Metabolites identified in Escherichia coli cultures, untreated and treated with antibacterial compounds

Escherichia coli cultures were grown either untreated or exposed to one of eight antibacterial compounds, including triclosan, fosmidomycin, ceftazidime, CHIR-090 and the uncoupler CCCP, and their small molecules were profiled by untargeted liquid chromatography-mass spectrometry. This list pools the compounds identified across all conditions by matching fragment spectra to reference libraries. Such matching names only a subset of a cell's metabolites, so many central metabolites are missing.

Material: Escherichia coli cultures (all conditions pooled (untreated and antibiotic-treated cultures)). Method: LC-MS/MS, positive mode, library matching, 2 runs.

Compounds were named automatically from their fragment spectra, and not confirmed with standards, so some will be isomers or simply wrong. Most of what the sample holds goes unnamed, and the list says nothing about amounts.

• Aspartic acid	identified in 2 of 2 runs
• Cyclo(His-Pro)	identified in 2 of 2 runs
• Histidine	identified in 2 of 2 runs
• Methionine	identified in 2 of 2 runs
• N-Acetylmethionine	identified in 2 of 2 runs
• N-Acetylputrescine	identified in 2 of 2 runs
• Pantothenic acid	identified in 2 of 2 runs
• S-Adenosylmethionine	identified in 2 of 2 runs
• Tyrosine	identified in 2 of 2 runs
• 2,6-Diaminopimelic acid	identified in 1 of 2 runs
• 5'-Methylthioadenosine	identified in 1 of 2 runs
• dAMP	identified in 1 of 2 runs
• Glutamic acid	identified in 1 of 2 runs
• Guanine	identified in 1 of 2 runs
• Methionine sulfoxide	identified in 1 of 2 runs
• Phenylalanine	identified in 1 of 2 runs
• Pyridoxal	identified in 1 of 2 runs
• Spermidine	identified in 1 of 2 runs
• Thiamine	identified in 1 of 2 runs

Several identifications fall in methionine and polyamine metabolism: methionine, S-adenosylmethionine, 5'-methylthioadenosine, methionine sulfoxide, spermidine and N-acetylputrescine. 2,6-Diaminopimelic acid is a building block of E. coli peptidoglycan and of lysine synthesis. Because all conditions were pooled, the list does not indicate which compounds come from treated or untreated cultures.